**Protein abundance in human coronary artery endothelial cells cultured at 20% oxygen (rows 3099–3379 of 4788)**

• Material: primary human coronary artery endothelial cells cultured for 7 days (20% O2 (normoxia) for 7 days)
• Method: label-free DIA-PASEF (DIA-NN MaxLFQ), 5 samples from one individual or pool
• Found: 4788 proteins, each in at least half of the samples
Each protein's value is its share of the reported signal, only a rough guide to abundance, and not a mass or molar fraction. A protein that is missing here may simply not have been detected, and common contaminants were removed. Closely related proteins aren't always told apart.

| Rank | Gene name | Name | Amount (ppm) |
| --- | --- | --- | --- |
| 3099 | RGL2 | Ral guanine nucleotide dissociation stimulator-like 2 | 29 |
| 3100 | CCDC43 | Coiled-coil domain-containing protein 43 | 29 |
| 3101 | TBC1D23 | TBC1 domain family member 23 | 29 |
| 3102 | SUPT5H | Transcription elongation factor SPT5 | 29 |
| 3103 | PPAT | Amidophosphoribosyltransferase | 29 |
| 3104 | NCK2 | Cytoplasmic protein NCK2 | 29 |
| 3105 | MTCL1 | Microtubule cross-linking factor 1 | 29 |
| 3106 | CARD19 | Caspase recruitment domain-containing protein 19 | 29 |
| 3107 | HEATR3 | HEAT repeat-containing protein 3 | 29 |
| 3108 | BRCC3 | Lys-63-specific deubiquitinase BRCC36 | 29 |
| 3109 | HSDL1 | Inactive hydroxysteroid dehydrogenase-like protein 1 | 29 |
| 3110 | PYM1 | Partner of Y14 and mago | 29 |
| 3111 | NT5C2 | Cytosolic purine 5'-nucleotidase | 29 |
| 3112 | XRN1 | 5'-3' exoribonuclease 1 | 29 |
| 3113 | BIN3 | Bridging integrator 3 | 29 |
| 3114 | PLEKHO2 | Pleckstrin homology domain-containing family O member 2 | 29 |
| 3115 | METAP1 | Methionine aminopeptidase 1 | 29 |
| 3116 | AASS | Alpha-aminoadipic semialdehyde synthase, mitochondrial | 29 |
| 3117 | ELP3 | Elongator complex protein 3 | 29 |
| 3118 | RABEP1 | Rab GTPase-binding effector protein 1 | 29 |
| 3119 | MTFR1L | Mitochondrial fission regulator 1-like | 29 |
| 3120 | ABR | Active breakpoint cluster region-related protein | 29 |
| 3121 | WDR6 | tRNA (34-2'-O)-methyltransferase regulator WDR6 | 29 |
| 3122 | HTATSF1 | 17S U2 SnRNP complex component HTATSF1 | 29 |
| 3123 | APPL1 | DCC-interacting protein 13-alpha | 29 |
| 3124 | PTDSS1 | Phosphatidylserine synthase 1 | 29 |
| 3125 | PPWD1 | Peptidylprolyl isomerase domain and WD repeat-containing protein 1 | 29 |
| 3126 | TTC38 | Tetratricopeptide repeat protein 38 | 28 |
| 3127 | CTIF | CBP80/20-dependent translation initiation factor | 28 |
| 3128 | AARSD1 | Alanyl-tRNA editing protein Aarsd1 | 28 |
| 3129 | ID3 | DNA-binding protein inhibitor ID-3 | 28 |
| 3130 | CUL3 | Cullin-3 | 28 |
| 3131 | MTM1 | Myotubularin | 28 |
| 3132 | GSK3B | Glycogen synthase kinase-3 beta | 28 |
| 3133 | GTF2A2 | Transcription initiation factor IIA subunit 2 | 28 |
| 3134 | SHC1 | SHC-transforming protein 1 | 28 |
| 3135 | ARL15 | ADP-ribosylation factor-like protein 15 | 28 |
| 3136 | FRMD8 | FERM domain-containing protein 8 | 28 |
| 3137 | TPRG1L | Tumor protein p63-regulated gene 1-like protein | 28 |
| 3138 | IFI35 | Interferon-induced 35 kDa protein | 28 |
| 3139 | LIMD2 | LIM domain-containing protein 2 | 28 |
| 3140 | TEX10 | Testis-expressed protein 10 | 28 |
| 3141 | RAB9A | Ras-related protein Rab-9A | 28 |
| 3142 | HYPK | Huntingtin-interacting protein K | 28 |
| 3143 | CERS2 | Ceramide synthase 2 | 28 |
| 3144 | STK38 | Serine/threonine-protein kinase 38 | 28 |
| 3145 | MRPL28 | Large ribosomal subunit protein bL28m | 28 |
| 3146 | LARP7 | La-related protein 7 | 28 |
| 3147 | MYL9 | Myosin regulatory light polypeptide 9 | 28 |
| 3148 | GNL2 | Nucleolar GTP-binding protein 2 | 28 |
| 3149 | MRPL16 | Large ribosomal subunit protein uL16m | 28 |
| 3150 | VPS33A | Vacuolar protein sorting-associated protein 33A | 28 |
| 3151 | BRD4 | Bromodomain-containing protein 4 | 28 |
| 3152 | PPP6R3 | Serine/threonine-protein phosphatase 6 regulatory subunit 3 | 28 |
| 3153 | GTPBP1 | GTP-binding protein 1 | 28 |
| 3154 | MMP2 | 72 kDa type IV collagenase | 28 |
| 3155 | LCMT1 | Leucine carboxyl methyltransferase 1 | 28 |
| 3156 | MCU | Calcium uniporter protein, mitochondrial | 28 |
| 3157 | RAB4A | Ras-related protein Rab-4A | 28 |
| 3158 | FASTKD5 | FAST kinase domain-containing protein 5, mitochondrial | 28 |
| 3159 | TUBGCP2 | Gamma-tubulin complex component 2 | 28 |
| 3160 | VAMP8 | Vesicle-associated membrane protein 8 | 28 |
| 3161 | NELFE | Negative elongation factor E | 28 |
| 3162 | INPPL1 | Phosphatidylinositol 3,4,5-trisphosphate 5-phosphatase 2 | 28 |
| 3163 | TIMM8B | Mitochondrial import inner membrane translocase subunit Tim8 B | 28 |
| 3164 | EXOSC6 | Exosome complex component MTR3 | 28 |
| 3165 | SUPT6H | Transcription elongation factor SPT6 | 28 |
| 3166 | EIF2B1 | Translation initiation factor eIF2B subunit alpha | 28 |
| 3167 | EXOSC5 | Exosome complex component RRP46 | 28 |
| 3168 | CARS2 | Probable cysteine--tRNA ligase, mitochondrial | 28 |
| 3169 | FTL | Ferritin light chain | 28 |
| 3170 | HSPBP1 | Hsp70-binding protein 1 | 28 |
| 3171 | PDP1 | [Pyruvate dehydrogenase [acetyl-transferring]]-phosphatase 1, mitochondrial | 28 |
| 3172 | HAT1 | Histone acetyltransferase type B catalytic subunit | 28 |
| 3173 | ATAD1 | Outer mitochondrial transmembrane helix translocase | 28 |
| 3174 | SELENOT | Thioredoxin reductase-like selenoprotein T | 28 |
| 3175 | EPN2 | Epsin-2 | 28 |
| 3176 | TRMT1 | tRNA (guanine(26)-N(2))-dimethyltransferase | 28 |
| 3177 | TUBGCP3 | Gamma-tubulin complex component 3 | 28 |
| 3178 | GSK3A | Glycogen synthase kinase-3 alpha | 28 |
| 3179 | POLR1D | DNA-directed RNA polymerases I and III subunit RPAC2 | 28 |
| 3180 | CPSF2 | Cleavage and polyadenylation specificity factor subunit 2 | 28 |
| 3181 | GRK5 | G protein-coupled receptor kinase 5 | 28 |
| 3182 | MRPL3 | Large ribosomal subunit protein uL3m | 28 |
| 3183 | PUM1 | Pumilio homolog 1 | 28 |
| 3184 | ASAP1 | Arf-GAP with SH3 domain, ANK repeat and PH domain-containing protein 1 | 28 |
| 3185 | TIMP1 | Metalloproteinase inhibitor 1 | 28 |
| 3186 | TOR4A | Torsin-4A | 28 |
| 3187 | TBC1D4 | TBC1 domain family member 4 | 28 |
| 3188 | RAB12 | Ras-related protein Rab-12 | 27 |
| 3189 | TGFB1 | Transforming growth factor beta-1 proprotein | 27 |
| 3190 | KDELR1 | ER lumen protein-retaining receptor 1 | 27 |
| 3191 | ZC3H14 | Zinc finger CCCH domain-containing protein 14 | 27 |
| 3192 | VPS33B | Vacuolar protein sorting-associated protein 33B | 27 |
| 3193 | TSR1 | Pre-rRNA-processing protein TSR1 homolog | 27 |
| 3194 | STAT5B | Signal transducer and activator of transcription 5B | 27 |
| 3195 | FAM241A | Uncharacterized protein FAM241A | 27 |
| 3196 | CDK2 | Cyclin-dependent kinase 2 | 27 |
| 3197 | ZNF638 | Zinc finger protein 638 | 27 |
| 3198 | PALM | Paralemmin-1 | 27 |
| 3199 | CHMP4A | Charged multivesicular body protein 4a | 27 |
| 3200 | KIF1C | Kinesin-like protein KIF1C | 27 |
| 3201 | MRPL48 | Large ribosomal subunit protein mL48 | 27 |
| 3202 | KDELR3 | ER lumen protein-retaining receptor 3 | 27 |
| 3203 | GTF2A1 | Transcription initiation factor IIA subunit 1 | 27 |
| 3204 | NCBP3 | Nuclear cap-binding protein subunit 3 | 27 |
| 3205 | ZC3HC1 | Zinc finger C3HC-type protein 1 | 27 |
| 3206 | MOB2 | MOB kinase activator 2 | 27 |
| 3207 | COMMD10 | COMM domain-containing protein 10 | 27 |
| 3208 | FNBP1 | Formin-binding protein 1 | 27 |
| 3209 | SCYL2 | SCY1-like protein 2 | 27 |
| 3210 | FSTL1 | Follistatin-related protein 1 | 27 |
| 3211 | CTPS2 | CTP synthase 2 | 27 |
| 3212 | GALM | Galactose mutarotase | 27 |
| 3213 | MAP4K5 | Mitogen-activated protein kinase kinase kinase kinase 5 | 27 |
| 3214 | POLR2D | DNA-directed RNA polymerase II subunit RPB4 | 27 |
| 3215 | MAPRE3 | Microtubule-associated protein RP/EB family member 3 | 27 |
| 3216 | MRPS25 | Small ribosomal subunit protein mS25 | 27 |
| 3217 | PTPN23 | Tyrosine-protein phosphatase non-receptor type 23 | 27 |
| 3218 | GEMIN4 | Gem-associated protein 4 | 27 |
| 3219 | NR2F2 | COUP transcription factor 2 | 27 |
| 3220 | BPNT2 | Golgi-resident adenosine 3',5'-bisphosphate 3'-phosphatase | 27 |
| 3221 | TANC1 | Protein TANC1 | 27 |
| 3222 | MAPK9 | Mitogen-activated protein kinase 9 | 27 |
| 3223 | PRPSAP1 | Phosphoribosyl pyrophosphate synthase-associated protein 1 | 27 |
| 3224 | MCAT | Malonyl-CoA-acyl carrier protein transacylase, mitochondrial | 27 |
| 3225 | ABHD12 | Lysophosphatidylserine lipase ABHD12 | 27 |
| 3226 | NOL10 | Nucleolar protein 10 | 27 |
| 3227 | GSTT1 | Glutathione S-transferase theta-1 | 27 |
| 3228 | HSF1 | Heat shock factor protein 1 | 27 |
| 3229 | CHMP7 | Charged multivesicular body protein 7 | 27 |
| 3230 | DDX54 | ATP-dependent RNA helicase DDX54 | 27 |
| 3231 | SPAG7 | Sperm-associated antigen 7 | 27 |
| 3232 | ETFDH | Electron transfer flavoprotein-ubiquinone oxidoreductase, mitochondrial | 27 |
| 3233 | RRP15 | RRP15-like protein | 27 |
| 3234 | MZT2B/MZT2A | Mitotic-spindle organizing protein 2B | 27 |
| 3235 | COPS7B | COP9 signalosome complex subunit 7b | 27 |
| 3236 | IWS1 | Protein IWS1 homolog | 27 |
| 3237 | MCM4 | DNA replication licensing factor MCM4 | 27 |
| 3238 | ELOVL5 | Very long chain fatty acid elongase 5 | 27 |
| 3239 | AP1S1 | AP-1 complex subunit sigma-1A | 27 |
| 3240 | MON2 | Protein MON2 homolog | 27 |
| 3241 | UTP20 | Small subunit processome component 20 homolog | 27 |
| 3242 | NOL6 | Nucleolar protein 6 | 27 |
| 3243 | ROCK1 | Rho-associated protein kinase 1 | 27 |
| 3244 | PARVB | Beta-parvin | 27 |
| 3245 | NKIRAS2 | NF-kappa-B inhibitor-interacting Ras-like protein 2 | 27 |
| 3246 | PELO | Protein pelota homolog | 27 |
| 3247 | POLR2C | DNA-directed RNA polymerase II subunit RPB3 | 27 |
| 3248 | AKAP13 | A-kinase anchor protein 13 | 27 |
| 3249 | AGRN | Agrin | 27 |
| 3250 | EEF2K | Eukaryotic elongation factor 2 kinase | 27 |
| 3251 | STK39 | STE20/SPS1-related proline-alanine-rich protein kinase | 26 |
| 3252 | MRPL30 | Large ribosomal subunit protein uL30m | 26 |
| 3253 | RABGAP1 | Rab GTPase-activating protein 1 | 26 |
| 3254 | SMARCA4 | SWI/SNF-related matrix-associated actin-dependent regulator of chromatin subfamily A member 4 | 26 |
| 3255 | THOC6 | THO complex subunit 6 | 26 |
| 3256 | RBM15 | RNA-binding protein 15 | 26 |
| 3257 | ISG15 | Ubiquitin-like protein ISG15 | 26 |
| 3258 | TOR2A | Torsin-2A | 26 |
| 3259 | NBAS | NBAS subunit of NRZ tethering complex | 26 |
| 3260 | SMARCA1 | SWI/SNF-related matrix-associated actin-dependent regulator of chromatin subfamily A member 1 | 26 |
| 3261 | LTBP1 | Latent-transforming growth factor beta-binding protein 1 | 26 |
| 3262 | DENND4C | DENN domain-containing protein 4C | 26 |
| 3263 | NUP35 | Nucleoporin NUP35 | 26 |
| 3264 | TMEM65 | Transmembrane protein 65 | 26 |
| 3265 | CCDC86 | Coiled-coil domain-containing protein 86 | 26 |
| 3266 | B4GALT1 | Beta-1,4-galactosyltransferase 1 | 26 |
| 3267 | MRPS2 | Small ribosomal subunit protein uS2m | 26 |
| 3268 | TOR1B | Torsin-1B | 26 |
| 3269 | ZNF326 | DBIRD complex subunit ZNF326 | 26 |
| 3270 | RAD21 | Double-strand-break repair protein rad21 homolog | 26 |
| 3271 | WASH6P | WAS protein family homolog 6 | 26 |
| 3272 | HDAC1 | Histone deacetylase 1 | 26 |
| 3273 | AKAP8L | A-kinase anchor protein 8-like | 26 |
| 3274 | MCCC2 | Methylcrotonoyl-CoA carboxylase beta chain, mitochondrial | 26 |
| 3275 | ABCC1 | Multidrug resistance-associated protein 1 | 26 |
| 3276 | UBAP1 | Ubiquitin-associated protein 1 | 26 |
| 3277 | RABEP2 | Rab GTPase-binding effector protein 2 | 26 |
| 3278 | TMEM230 | Transmembrane protein 230 | 26 |
| 3279 | NOP53 | Ribosome biogenesis protein NOP53 | 26 |
| 3280 | GOLGA4 | Golgin subfamily A member 4 | 26 |
| 3281 | MYD88 | Myeloid differentiation primary response protein MyD88 | 26 |
| 3282 | COMMD5 | COMM domain-containing protein 5 | 26 |
| 3283 | PEX11B | Peroxisomal membrane protein 11B | 26 |
| 3284 | CYBC1 | Cytochrome b-245 chaperone 1 | 26 |
| 3285 | UTP18 | U3 small nucleolar RNA-associated protein 18 homolog | 26 |
| 3286 | DCK | Deoxycytidine kinase | 26 |
| 3287 | IGF2 | Insulin-like growth factor 2 | 26 |
| 3288 | MLST8 | Target of rapamycin complex subunit LST8 | 26 |
| 3289 | CEMIP2 | Cell surface hyaluronidase CEMIP2 | 26 |
| 3290 | ACADS | Short-chain specific acyl-CoA dehydrogenase, mitochondrial | 26 |
| 3291 | ARFGEF1 | Brefeldin A-inhibited guanine nucleotide-exchange protein 1 | 26 |
| 3292 | AK4 | Adenylate kinase 4, mitochondrial | 26 |
| 3293 | PCID2 | PCI domain-containing protein 2 | 26 |
| 3294 | SLC12A4 | Solute carrier family 12 member 4 | 26 |
| 3295 | NFS1 | Cysteine desulfurase | 26 |
| 3296 | PUS7 | Pseudouridylate synthase 7 homolog | 26 |
| 3297 | AAAS | Aladin | 26 |
| 3298 | RBM26 | RNA-binding protein 26 | 26 |
| 3299 | FAM98B | Protein FAM98B | 26 |
| 3300 | CLPTM1L | Lipid scramblase CLPTM1L | 26 |
| 3301 | COQ6 | Ubiquinone biosynthesis monooxygenase COQ6, mitochondrial | 26 |
| 3302 | EXD2 | Exonuclease 3'-5' domain-containing protein 2 | 26 |
| 3303 | NOL9 | Polynucleotide 5'-hydroxyl-kinase NOL9 | 26 |
| 3304 | LARS2 | Leucine--tRNA ligase, mitochondrial | 26 |
| 3305 | ANAPC1 | Anaphase-promoting complex subunit 1 | 26 |
| 3306 | ARHGAP31 | Rho GTPase-activating protein 31 | 26 |
| 3307 | MAPK14 | Mitogen-activated protein kinase 14 | 26 |
| 3308 | ADAM17 | Disintegrin and metalloproteinase domain-containing protein 17 | 26 |
| 3309 | RTF1 | RNA polymerase-associated protein RTF1 homolog | 26 |
| 3310 | MCMBP | Mini-chromosome maintenance complex-binding protein | 26 |
| 3311 | CDK4 | Cyclin-dependent kinase 4 | 26 |
| 3312 | SPATS2 | Spermatogenesis-associated serine-rich protein 2 | 26 |
| 3313 | ATP6AP2 | Renin receptor | 26 |
| 3314 | PIK3R1 | Phosphatidylinositol 3-kinase regulatory subunit alpha | 26 |
| 3315 | ARPIN | Arpin | 26 |
| 3316 | UPF2 | Regulator of nonsense transcripts 2 | 26 |
| 3317 | DDX52 | Probable ATP-dependent RNA helicase DDX52 | 26 |
| 3318 | CHMP2B | Charged multivesicular body protein 2b | 26 |
| 3319 | ANAPC7 | Anaphase-promoting complex subunit 7 | 26 |
| 3320 | SNRNP27 | U4/U6.U5 small nuclear ribonucleoprotein 27 kDa protein | 25 |
| 3321 | KANK2 | KN motif and ankyrin repeat domain-containing protein 2 | 25 |
| 3322 | EXOC6 | Exocyst complex component 6 | 25 |
| 3323 | CETN2 | Centrin-2 | 25 |
| 3324 | PTRH1 | Peptidyl-tRNA hydrolase | 25 |
| 3325 | SHOC2 | Leucine-rich repeat protein SHOC-2 | 25 |
| 3326 | EVI5 | Ecotropic viral integration site 5 protein homolog | 25 |
| 3327 | CNOT3 | CCR4-NOT transcription complex subunit 3 | 25 |
| 3328 | MLKL | Mixed lineage kinase domain-like protein | 25 |
| 3329 | MFN1 | Mitofusin-1 | 25 |
| 3330 | HDAC7 | Histone deacetylase 7 | 25 |
| 3331 | SPATS2L | SPATS2-like protein | 25 |
| 3332 | SUMF1 | Formylglycine-generating enzyme | 25 |
| 3333 | GRIPAP1 | GRIP1-associated protein 1 | 25 |
| 3334 | ISCU | Iron-sulfur cluster assembly enzyme ISCU | 25 |
| 3335 | PPCS | Phosphopantothenate--cysteine ligase | 25 |
| 3336 | ZNF512 | Zinc finger protein 512 | 25 |
| 3337 | CDC42EP2 | Cdc42 effector protein 2 | 25 |
| 3338 | HYAL2 | Hyaluronidase-2 | 25 |
| 3339 | GRB10 | Growth factor receptor-bound protein 10 | 25 |
| 3340 | PUS1 | Pseudouridylate synthase 1 homolog | 25 |
| 3341 | SMCHD1 | Structural maintenance of chromosomes flexible hinge domain-containing protein 1 | 25 |
| 3342 | NDFIP1 | NEDD4 family-interacting protein 1 | 25 |
| 3343 | CREBBP | CREB-binding protein | 25 |
| 3344 | RIPK1 | Receptor-interacting serine/threonine-protein kinase 1 | 25 |
| 3345 | TRIO | Triple functional domain protein | 25 |
| 3346 | APOOL | MICOS complex subunit MIC27 | 25 |
| 3347 | ARR3 | Arrestin-C | 25 |
| 3348 | STX8 | Syntaxin-8 | 25 |
| 3349 | DPCD | Protein DPCD | 25 |
| 3350 | LARP4 | La-related protein 4 | 25 |
| 3351 | TPMT | Thiopurine S-methyltransferase | 25 |
| 3352 | NOL11 | Nucleolar protein 11 | 25 |
| 3353 | JUN | Transcription factor Jun | 25 |
| 3354 | WDR75 | WD repeat-containing protein 75 | 25 |
| 3355 | YTHDF3 | YTH domain-containing family protein 3 | 25 |
| 3356 | SLFN5 | Schlafen family member 5 | 25 |
| 3357 | SETD7 | Histone-lysine N-methyltransferase SETD7 | 25 |
| 3358 | ARMC10 | Armadillo repeat-containing protein 10 | 25 |
| 3359 | DHX36 | ATP-dependent DNA/RNA helicase DHX36 | 25 |
| 3360 | GPAA1 | GPI-anchor transamidase component GPAA1 | 25 |
| 3361 | SMNDC1 | Survival of motor neuron-related-splicing factor 30 | 25 |
| 3362 | CDKN2A | Cyclin-dependent kinase inhibitor 2A | 25 |
| 3363 | ITGB7 | Integrin beta-7 | 25 |
| 3364 | QTRT2 | Queuine tRNA-ribosyltransferase accessory subunit 2 | 25 |
| 3365 | SYNE1 | Nesprin-1 | 25 |
| 3366 | ADD3 | Gamma-adducin | 25 |
| 3367 | SLAIN2 | SLAIN motif-containing protein 2 | 25 |
| 3368 | PPP2R1B | Serine/threonine-protein phosphatase 2A 65 kDa regulatory subunit A beta isoform | 25 |
| 3369 | NAV1 | Neuron navigator 1 | 25 |
| 3370 | USP4 | Ubiquitin carboxyl-terminal hydrolase 4 | 25 |
| 3371 | AFG2A | ATPase family gene 2 protein homolog A | 25 |
| 3372 | DDX10 | Probable ATP-dependent RNA helicase DDX10 | 25 |
| 3373 | NIF3L1 | NIF3-like protein 1 | 25 |
| 3374 | PALD1 | Paladin | 25 |
| 3375 | KIFBP | KIF-binding protein | 25 |
| 3376 | SRGAP2 | SLIT-ROBO Rho GTPase-activating protein 2 | 25 |
| 3377 | NOTCH1 | Neurogenic locus notch homolog protein 1 | 25 |
| 3378 | NFKB2 | Nuclear factor NF-kappa-B p100 subunit | 24 |
| 3379 | VPS51 | Vacuolar protein sorting-associated protein 51 homolog | 24 |